Large ribosomal subunit protein uL2 (MGAL_10B002447) in Mytilus galloprovincialis

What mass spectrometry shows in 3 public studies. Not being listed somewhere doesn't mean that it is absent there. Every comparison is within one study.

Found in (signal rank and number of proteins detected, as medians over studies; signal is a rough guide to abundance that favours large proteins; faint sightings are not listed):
* gill; #270 of 3600 (1 study)
* hemocytes; #330 of 1100 (1 study)
* oocytes; #600 of 2700 (1 study)